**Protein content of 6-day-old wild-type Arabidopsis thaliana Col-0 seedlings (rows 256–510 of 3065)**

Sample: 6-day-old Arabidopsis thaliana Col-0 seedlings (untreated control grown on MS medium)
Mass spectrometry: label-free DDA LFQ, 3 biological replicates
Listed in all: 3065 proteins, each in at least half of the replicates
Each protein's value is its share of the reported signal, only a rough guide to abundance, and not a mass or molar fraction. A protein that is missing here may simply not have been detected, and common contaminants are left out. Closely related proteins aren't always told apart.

Magnesium-protoporphyrin IX monomethyl ester [oxidative] cyclase, chloroplastic (CRD1) [Q9M591]: 0.079%; Leucine aminopeptidase 1 (LAP1) [P30184]: 0.078%; Small ribosomal subunit protein eS10x (RPS10C) [Q9LTF2]: 0.078%; RGG repeats nuclear RNA binding protein C (RGGC) [Q9LVT8]: 0.078%; Heat shock 70 kDa protein 14 (HSP70-14) [Q9S7C0]: 0.077%; Small ribosomal subunit protein uS5c (rps5) [P93014]: 0.077%; Small ribosomal subunit protein uS2c (rps2) [P56797]: 0.076%; Patellin-1 (PATL1) [Q56WK6]: 0.076%; Phospholipase D alpha 1 (PLDALPHA1) [Q38882]: 0.076%; Phosphoglycerate kinase 2, chloroplastic (At1g56190) [P50318]: 0.075%; Rhodanese-like domain-containing protein 4, chloroplastic (STR4) [Q9M158]: 0.074%; Probable ribose-5-phosphate isomerase 3, chloroplastic (RPI3) [Q9S726]: 0.073%; Glutathione S-transferase F8, chloroplastic (GSTF8) [Q96266]: 0.073%.
Obg-like ATPase 1 (YchF1) [Q9SA73]: 0.073%; Thylakoid lumenal 29 kDa protein, chloroplastic (TL29) [P82281]: 0.073%; Large ribosomal subunit protein uL1c (RPL1) [Q9LY66]: 0.073%; Asparagine synthetase [glutamine-hydrolyzing] 2 (ASN2) [Q9LV77]: 0.073%; Lactoylglutathione lyase GLX1 (GLX1) [O65398]: 0.073%; Biotin carboxylase, chloroplastic (CAC2) [O04983]: 0.073%; Photosystem I chlorophyll a/b-binding protein 2, chloroplastic (LHCA2) [Q9SYW8]: 0.072%; EP1-like glycoprotein 3 (At1g78850) [Q9ZVA4]: 0.072%; Flavone 3'-O-methyltransferase 1 (OMT1) [Q9FK25]: 0.072%; Probable mitochondrial-processing peptidase subunit alpha-1, mitochondrial (MPPalpha1) [Q9ZU25]: 0.072%; Uncharacterized protein At2g37660, chloroplastic (At2g37660) [O80934]: 0.071%; Alcohol dehydrogenase class-3 (ADH2) [Q96533]: 0.071%; V-type proton ATPase subunit C (VHA-C) [Q9SDS7]: 0.071%.
Large ribosomal subunit protein uL4c (RPL4) [O50061]: 0.071%; Large ribosomal subunit protein uL24z (RPL26A) [P51414]: 0.071%; Probable mitochondrial-processing peptidase subunit beta, mitochondrial (MPPbeta) [Q42290]: 0.071%; Glycine--tRNA ligase, mitochondrial 1 (At1g29880) [O23627]: 0.07%; Isocitrate lyase (ICL) [P28297]: 0.07%; Large ribosomal subunit protein eL32y (RPL32B) [Q9FHG2]: 0.07%; DEAD-box ATP-dependent RNA helicase 3, chloroplastic (RH3) [Q8L7S8]: 0.07%; Peroxisomal fatty acid beta-oxidation multifunctional protein MFP2 (MFP2) [Q9ZPI5]: 0.069%; Small ribosomal subunit protein uS17z (RPS11A) [P16181]: 0.069%; NADP-dependent glyceraldehyde-3-phosphate dehydrogenase (ALDH11A3) [Q1WIQ6]: 0.069%; Small ribosomal subunit protein eS25w (RPS25E/RPS25A) [Q9T029]: 0.069%; Heat shock 70 kDa protein 9, mitochondrial (HSP70-9) [Q8GUM2]: 0.069%; 3-oxoacyl-[acyl-carrier-protein] synthase I, chloroplastic (KAS1) [P52410]: 0.069%.
Malate dehydrogenase [NADP], chloroplastic (At5g58330) [Q8H1E2]: 0.068%; Succinate--CoA ligase [ADP-forming] subunit beta, mitochondrial (At2g20420) [O82662]: 0.068%; Large ribosomal subunit protein eL20y (RPL18AB) [P51418]: 0.068%; Large ribosomal subunit protein uL4y (RPL4D) [P49691]: 0.067%; Mitochondrial dicarboxylate/tricarboxylate transporter DTC (DTC) [Q9C5M0]: 0.067%; ATP-citrate synthase beta chain protein 1 (ACLB-1) [Q9C522]: 0.067%; Pectinesterase/pectinesterase inhibitor 3 (PME3) [O49006]: 0.066%; Large ribosomal subunit protein uL13y (RPL13AB) [Q9LRX8]: 0.065%; Large ribosomal subunit protein eL34z (RPL34A) [Q42351]: 0.065%; 14-3-3-like protein GF14 psi (GRF3) [P42644]: 0.065%; Calnexin homolog 1 (CNX1) [P29402]: 0.065%; Coatomer subunit alpha-2 (At2g21390) [Q9SJT9]: 0.065%; Magnesium-chelatase subunit ChlD, chloroplastic (CHLD) [Q9SJE1]: 0.064%.
Histone H3.1 (HTR2/At1g13370/MGH3) [P59226]: 0.064%; AT5g26280/T19G15_130 (At5g26280) [Q93Z83]: 0.064%; Small ribosomal subunit protein eS17y (RPS17B/RPS17D/RPS17A) [Q9SJ36]: 0.064%; Large ribosomal subunit protein uL13z (RPL13AA) [Q9SFU1]: 0.064%; Puromycin-sensitive aminopeptidase (MPA1) [Q8H0S9]: 0.063%; Soluble inorganic pyrophosphatase 6, chloroplastic (PPA6) [Q9LXC9]: 0.063%; NADPH-dependent alkenal/one oxidoreductase, chloroplastic (AOR) [Q9ZUC1]: 0.063%; 14-3-3-like protein GF14 upsilon (GRF5) [P42645]: 0.063%; Carbamoyl phosphate synthase arginine-specific large chain, chloroplastic (CARB) [Q42601]: 0.063%; Pyridoxal 5'-phosphate synthase subunit PDX1.1 (PDX11) [O80448]: 0.063%; Heat shock 70 kDa protein 3 (HSP70-3) [O65719]: 0.063%; Delta(24)-sterol reductase (DIM) [Q39085]: 0.062%; Chloroplast stem-loop binding protein of 41 kDa a, chloroplastic (CSP41A) [Q9LYA9]: 0.062%.
Oxygen-evolving enhancer protein 1-2, chloroplastic (PSBO2) [Q9S841]: 0.062%; Elongation factor 1-beta 2 (At5g19510) [Q9SCX3]: 0.061%; Coatomer subunit gamma (At4g34450) [Q0WW26]: 0.061%; Small ribosomal subunit protein uS8c (rps8) [P56801]: 0.061%; Large ribosomal subunit protein bL9c (RPL9) [P25864]: 0.06%; GDP-mannose 3,5-epimerase (At5g28840) [Q93VR3]: 0.06%; ERBB-3 BINDING PROTEIN 1 (EBP1) [Q96327]: 0.06%; HAD superfamily, subfamily IIIB acid phosphatase (MRH10.13) [Q9FNC4]: 0.06%; Large ribosomal subunit protein uL30x (RPL7C) [P60039]: 0.06%; Alpha-xylosidase 1 (XYL1) [Q9S7Y7]: 0.06%; Fructose-bisphosphate aldolase 3, chloroplastic (FBA3) [Q9ZU52]: 0.06%; Fasciclin-like arabinogalactan protein 8 (FLA8) [O22126]: 0.06%; Eukaryotic translation initiation factor 3 subunit A (TIF3A1) [Q9LD55]: 0.059%.
Eukaryotic translation initiation factor 5A-2 (ELF5A-2) [Q93VP3]: 0.059%; Glutathione S-transferase DHAR1, mitochondrial (DHAR1) [Q9FWR4]: 0.059%; LL-diaminopimelate aminotransferase, chloroplastic (DAP) [Q93ZN9]: 0.059%; Alanine--tRNA ligase (ALATS) [P36428]: 0.058%; Phosphoglucomutase, chloroplastic (PGMP) [Q9SCY0]: 0.058%; Large ribosomal subunit protein uL16z (RPL10A) [Q93VT9]: 0.058%; Aldolase-type TIM barrel family protein (TRA2) [Q9LYR4]: 0.058%; Chlorophyll a-b binding protein 1, chloroplastic (LHCB1.3) [P04778]: 0.057%; Pyruvate kinase (At2g36580) [Q9SJQ0]: 0.056%; Enoyl-[acyl-carrier-protein] reductase [NADH], chloroplastic (MOD1) [Q9SLA8]: 0.056%; Phosphoglycolate phosphatase 1B, chloroplastic (PGLP1B/PGLP1A) [P0DKC4]: 0.056%; Nodulin-related protein 2 (At1g13930) [Q9XI93]: 0.055%; Nucleoside diphosphate kinase III, chloroplastic/mitochondrial (NDPK3) [O49203]: 0.055%.
At2g44060 (LEA26) [O80576]: 0.055%; Large ribosomal subunit protein eL27y (RPL27B) [Q8LCL3]: 0.055%; Protein HIGH CHLOROPHYLL FLUORESCENCE PHENOTYPE 244, chloroplastic (HCF244) [O65502]: 0.055%; Probable 2,3-bisphosphoglycerate-independent phosphoglycerate mutase 2 (PGM2) [Q9M9K1]: 0.055%; Large ribosomal subunit protein uL6c (RPL6) [O23049]: 0.055%; Xyloglucan endotransglucosylase/hydrolase protein 4 (XTH4) [Q39099]: 0.055%; Ubiquitin-activating enzyme E1 1 (UBA1) [P93028]: 0.055%; 14-3-3-like protein G-BOX factor 14 lambda (GRF6) [P48349]: 0.054%; Small ribosomal subunit protein uS7cz/uS7cy (rps7-A) [P61841]: 0.054%; Probable elongation factor 1-gamma 1 (At1g09640) [O04487]: 0.054%; Lipoxygenase 2, chloroplastic (LOX2) [P38418]: 0.054%; Glutamine synthetase cytosolic isozyme 1-3 (GLN1-3) [Q9LVI8]: 0.053%; Small ribosomal subunit protein eS24z (RPS24A) [Q9SS17]: 0.052%.
Small ribosomal subunit protein eS6z (RPS6A) [O48549]: 0.052%; Coproporphyrinogen-III oxidase 1, chloroplastic (CPX1) [Q9LR75]: 0.052%; Pyruvate dehydrogenase E1 component subunit beta-1, mitochondrial (PDH2) [Q38799]: 0.052%; T-complex protein 1 subunit theta (CCT8) [Q94K05]: 0.052%; Dihydrolipoyllysine-residue acetyltransferase component 2 of pyruvate dehydrogenase complex, mitochondrial (At3g13930) [Q8RWN9]: 0.052%; 14-3-3-like protein GF14 phi (GRF4) [P46077]: 0.052%; T-complex protein 1 subunit gamma (CCT3) [Q84WV1]: 0.051%; T-complex protein 1 subunit eta (CCT7) [Q9SF16]: 0.051%; Large ribosomal subunit protein eL19x (RPL19A) [Q9SRX2]: 0.051%; Large ribosomal subunit protein uL11c (RPL11) [Q9MAP3]: 0.051%; Phosphoenolpyruvate carboxylase 1 (PPC1) [Q9MAH0]: 0.051%; Aquaporin TIP1-1 (TIP1-1) [P25818]: 0.051%; Small ribosomal subunit protein uS19u (RPS15A) [Q08112]: 0.051%.
Large ribosomal subunit protein uL2cz/uL2cy (rpl2-A) [P56791]: 0.051%; Leucine-rich repeat (LRR) family protein (At3g20820) [Q9LT39]: 0.051%; Dihydrolipoyllysine-residue acetyltransferase component 4 of pyruvate dehydrogenase complex, chloroplastic (LTA2) [Q9SQI8]: 0.051%; Glycine-rich RNA-binding protein 7 (RBG7) [Q03250]: 0.051%; Translocase of chloroplast 159, chloroplastic (TOC159) [O81283]: 0.05%; 4-hydroxy-3-methylbut-2-en-1-yl diphosphate synthase (ferredoxin), chloroplastic (ISPG) [F4K0E8]: 0.05%; Coatomer subunit beta-2 (At4g31490) [Q9SV20]: 0.05%; Patellin-2 (PATL2) [Q56ZI2]: 0.05%; Glutamate dehydrogenase 2 (GDH2) [Q38946]: 0.05%; Guanosine nucleotide diphosphate dissociation inhibitor 2 (GDI2) [O24653]: 0.049%; Eukaryotic initiation factor 4A-1 (EIF4A1) [P41376]: 0.049%; Magnesium protoporphyrin IX methyltransferase, chloroplastic (CHLM) [Q9SW18]: 0.049%; Uncharacterized protein At5g02240 (At5g02240) [Q94EG6]: 0.049%.
Peptidyl-prolyl cis-trans isomerase CYP19-1 (CYP19-1) [Q38900]: 0.049%; Large ribosomal subunit protein uL1z (RPL10AA) [Q8VZB9]: 0.049%; At2g45180 (At2g45180) [Q42044]: 0.049%; Magnesium-chelatase subunit ChlH, chloroplastic (CHLH) [Q9FNB0]: 0.049%; Large ribosomal subunit protein eL24y (RPL24B) [P38666]: 0.049%; Chaperonin 60 subunit beta 2, chloroplastic (CPN60B2) [Q9LJE4]: 0.048%; Small ribosomal subunit protein uS13c (RPS13) [P42732]: 0.048%; UDP-glucose 6-dehydrogenase 2 (UGD2) [Q9LIA8]: 0.048%; Prohibitin-3, mitochondrial (PHB3) [O04331]: 0.048%; Small ribosomal subunit protein bS20c (RPS20) [Q9ASV6]: 0.048%; Aconitate hydratase 1 (ACO1) [Q42560]: 0.048%; (thale cress) hypothetical protein (AXX17_At2g41430) [A0A178VXT1]: 0.048%; Organellar oligopeptidase A, chloroplastic/mitochondrial (OOP) [Q94AM1]: 0.048%.
Large ribosomal subunit protein eL43y (RPL37AC/RPL37AB) [Q8RXU5]: 0.048%; Glycine-rich RNA-binding protein 8 (RBG8) [Q03251]: 0.048%; Jacalin-related lectin 33 (JAL33) [O04311]: 0.048%; UPF0603 protein At1g54780, chloroplastic (At1g54780) [Q9ZVL6]: 0.047%; Peptidyl-prolyl cis-trans isomerase CYP18-3 (CYP18-3) [P34790]: 0.047%; Trifunctional UDP-glucose 4,6-dehydratase/UDP-4-keto-6-deoxy-D-glucose 3,5-epimerase/UDP-4-keto-L-rhamnose-reductase RHM1 (RHM1) [Q9SYM5]: 0.047%; Nucleolin 1 (NUCL1) [Q9FVQ1]: 0.047%; Jacalin-related lectin 22 (JAL22) [O80950]: 0.047%; Alanine aminotransferase 1, mitochondrial (ALAAT1) [F4I7I0]: 0.047%; Large ribosomal subunit protein uL10c (RPL10) [Q9FY50]: 0.047%; Peroxidase 22 (PER22) [P24102]: 0.047%; Aminopeptidase M1 (APM1) [Q8VZH2]: 0.047%; AT4g23680/F9D16_150 (At4g23680) [Q9SUQ9]: 0.047%.
26S proteasome regulatory subunit 4 homolog A (RPT2A/RPT2B) [Q9SZD4]: 0.046%; Leucine--tRNA ligase, cytoplasmic (At1g09620) [F4I116]: 0.046%; Large ribosomal subunit protein uL22y (RPL17B) [P51413]: 0.046%; Pyruvate dehydrogenase E1 component subunit alpha-3, chloroplastic (PDH-E1 ALPHA) [O24457]: 0.046%; Mitochondrial outer membrane protein porin 2 (VDAC2) [Q9FJX3]: 0.046%; Protein DJ-1 homolog A (DJ1A) [Q9FPF0]: 0.046%; Aldehyde dehydrogenase family 2 member B4, mitochondrial (ALDH2B4) [Q9SU63]: 0.046%; Eukaryotic aspartyl protease family protein (SAP1) [Q9ZVS5]: 0.046%; ACT domain-containing protein ACR11 (ACR11) [Q9FZ47]: 0.045%; 26S proteasome non-ATPase regulatory subunit 2 homolog A (RPN1A) [Q9SIV2]: 0.045%; T-complex protein 1 subunit zeta 1 (CCT6A) [Q9M888]: 0.045%; Mitochondrial outer membrane protein porin 3 (VDAC3) [Q9SMX3]: 0.045%; Annexin D2 (ANN2) [Q9XEE2]: 0.045%.
Protein disulfide-isomerase like 2-1 (PDIL2-1) [O22263]: 0.045%; Reactive Intermediate Deaminase A, chloroplastic (RIDA) [Q94JQ4]: 0.045%; Rieske (2Fe-2S) domain-containing protein (PSB33) [Q9C9I7]: 0.045%; D-glycerate 3-kinase, chloroplastic (GLYK) [Q944I4]: 0.045%; V-type proton ATPase subunit a3 (VHA-a3) [Q8W4S4]: 0.045%; Acetyl-coenzyme A carboxylase carboxyl transferase subunit alpha, chloroplastic (CAC3) [Q9LD43]: 0.045%; MLP-like protein 423 (MLP423) [Q93VR4]: 0.045%; 6-phosphogluconate dehydrogenase, decarboxylating 2 (PGD2) [Q9FWA3]: 0.045%; Glyceraldehyde-3-phosphate dehydrogenase GAPC2, cytosolic (GAPC2) [Q9FX54]: 0.044%; Protein THYLAKOID FORMATION 1, chloroplastic (THF1) [Q9SKT0]: 0.044%; PLAT domain-containing protein 2 (PLAT2) [Q9SIE7]: 0.044%; Protochlorophyllide reductase C, chloroplastic (PORC) [O48741]: 0.044%; V-type proton ATPase subunit D (VHA-D) [Q9XGM1]: 0.044%.
Ribulose-5-phosphate-3-epimerase, chloroplastic (RPE) [Q9SAU2]: 0.044%; Large ribosomal subunit protein eL6z (RPL6A) [Q9FZ76]: 0.044%; Polyadenylate-binding protein 8 (PAB8) [Q9FXA2]: 0.044%; Threonine synthase 1, chloroplastic (TS1) [Q9S7B5]: 0.044%; 3-isopropylmalate dehydratase large subunit, chloroplastic (IIL1) [Q94AR8]: 0.044%; Aspartate aminotransferase 3, chloroplastic (ASP3) [P46644]: 0.043%; Co-chaperone protein p23-1 (P23-1) [Q8L7U4]: 0.043%; Non-specific lipid-transfer protein 2 (LTP2) [Q9S7I3]: 0.043%; Small ribosomal subunit protein eS19x (RPS19C) [Q9FNP8]: 0.043%; 5-methyltetrahydropteroyltriglutamate--homocysteine methyltransferase 2 (MS2) [Q9SRV5]: 0.042%; ATP synthase subunit O, mitochondrial (At5g13450) [Q96251]: 0.042%; Phosphoenolpyruvate carboxykinase (ATP) 1 (PCK1) [Q9T074]: 0.042%; Dihydrolipoyl dehydrogenase 2, chloroplastic (LPD2) [F4JLP5]: 0.042%.
L-ascorbate peroxidase 3 (APX3) [Q42564]: 0.042%; Gamma-aminobutyrate transaminase POP2, mitochondrial (POP2) [Q94CE5]: 0.042%; Chaperone protein dnaJ 3 (ATJ3) [Q94AW8]: 0.042%; Ribosome-recycling factor, chloroplastic (RRF) [Q9M1X0]: 0.042%; Nucleoside diphosphate kinase II, chloroplastic (NDPK2) [O64903]: 0.042%; MD-2-related lipid-recognition protein 3 (ML3) [Q9FF98]: 0.042%; 2-Cys peroxiredoxin BAS1-like, chloroplastic (At5g06290) [Q9C5R8]: 0.041%; ATP synthase subunit d, mitochondrial (At3g52300) [Q9FT52]: 0.041%; Alcohol dehydrogenase class-P (ADH1) [P06525]: 0.041%; Photosystem I iron-sulfur center (psaC) [P62090]: 0.041%; Alpha-glucan phosphorylase 1 (PHS1) [Q9LIB2]: 0.041%; Delta-aminolevulinic acid dehydratase 1, chloroplastic (HEMB1) [Q9SFH9]: 0.041%; Protein transport protein SEC31 homolog B (SEC31B) [Q8L611]: 0.041%.
DEAD-box ATP-dependent RNA helicase 56 (RH56/RH15) [Q9LFN6]: 0.041%; ATP-dependent Clp protease proteolytic subunit 4, chloroplastic (CLPP4) [Q94B60]: 0.04%; T-complex protein 1 subunit delta (CCT4) [Q9LV21]: 0.04%; Heat shock 70 kDa protein 7, chloroplastic (HSP70-7) [Q9LTX9]: 0.04%; 1-deoxy-D-xylulose 5-phosphate reductoisomerase, chloroplastic (DXR) [Q9XFS9]: 0.04%; Formate--tetrahydrofolate ligase (THFS) [Q9SPK5]: 0.04%; Peroxidase 69 (PER69) [Q96511]: 0.04%; Beta carbonic anhydrase 4 (BCA4) [Q94CE4]: 0.04%; Small ribosomal subunit protein eS27z (RPS27A/RPS27B) [O64650]: 0.04%; Signal recognition particle subunit SRP54, chloroplastic (FFC) [P37107]: 0.04%; Tripeptidyl-peptidase 2 (TPP2) [F4JVN6]: 0.04%; 26S proteasome regulatory subunit 6A homolog A (RPT5A/RPT5B) [Q9SEI2]: 0.039%; Photosystem II 10 kDa polypeptide, chloroplastic (PSBR) [P27202]: 0.039%.
ATP synthase subunit gamma, mitochondrial (ATPC) [Q96250]: 0.039%; Glucose-6-phosphate isomerase 1, chloroplastic (PGI1) [Q8H103]: 0.039%; Thioredoxin reductase 2 (NTR2) [Q39242]: 0.039%; Plastidial pyruvate kinase 1, chloroplastic (PKP1) [Q9LIK0]: 0.039%; Large ribosomal subunit protein eL22z (RPL22B) [Q9M9W1]: 0.039%; Argininosuccinate synthase, chloroplastic (At4g24830) [Q9SZX3]: 0.039%; T-complex protein 1 subunit alpha (CCT1) [P28769]: 0.039%; Glutamate--cysteine ligase, chloroplastic (GSH1) [P46309]: 0.039%; Calreticulin-2 (CRT2) [Q38858]: 0.039%; AT3g20370/MQC12_13 (At3g20370) [Q9LTQ5]: 0.039%; NADP-dependent malic enzyme 2 (NADP-ME2) [Q9LYG3]: 0.039%; Linoleate 9S-lipoxygenase 1 (LOX1) [Q06327]: 0.039%; Lysine--tRNA ligase, cytoplasmic (At3g11710) [Q9ZPI1]: 0.039%.
Large ribosomal subunit protein eL21x/eL21w (RPL21E/RPL21A) [Q9FDZ9]: 0.039%; UDP-D-apiose/UDP-D-xylose synthase 1 (AXS1) [Q9ZUY6]: 0.039%; AT3g54400/T12E18_90 (T12E18_90) [Q9M2U7]: 0.038%; Probable fructokinase-1 (At2g31390) [Q9SID0]: 0.038%; At1g70770 (F15H11.2) [Q9S791]: 0.038%; T-complex protein 1 subunit beta (CCT2) [Q940P8]: 0.038%; Dolichyl-diphosphooligosaccharide--protein glycosyltransferase subunit 2 (RPN2) [Q93Z16]: 0.038%; Protein CURVATURE THYLAKOID 1B, chloroplastic (CURT1B) [Q8LCA1]: 0.038%; Photosystem I reaction center subunit V, chloroplastic (PSAG) [Q9S7N7]: 0.038%; Fumarate hydratase 1, mitochondrial (FUM1/FUM2) [P93033]: 0.038%; Ribonuclease TUDOR 1 (TSN1) [Q8VZG7]: 0.038%; Formate dehydrogenase, chloroplastic/mitochondrial (FDH1) [Q9S7E4]: 0.038%; Pyrophosphate--fructose 6-phosphate 1-phosphotransferase subunit alpha 1 (PFP-ALPHA1) [Q9SYP2]: 0.038%.
1-aminocyclopropane-1-carboxylate oxidase 4 (ACO4) [Q06588]: 0.038%; Trans-cinnamate 4-monooxygenase (CYP73A5) [P92994]: 0.038%; Germin-like protein subfamily 3 member 3 (GER3) [P94072]: 0.037%; Glucose-1-phosphate adenylyltransferase large subunit 1, chloroplastic (ADG2) [P55229]: 0.037%; Small ribosomal subunit protein cS22 (PSRP2) [Q8VYM4]: 0.037%; 2-oxoglutarate dehydrogenase, mitochondrial (T22E16.70) [Q9M2T8]: 0.037%; Small ribosomal subunit protein eS1z (RPS3AA) [Q9CAV0]: 0.037%; Bifunctional dTDP-4-dehydrorhamnose 3,5-epimerase/dTDP-4-dehydrorhamnose reductase (NRS/ER) [Q9LQ04]: 0.037%.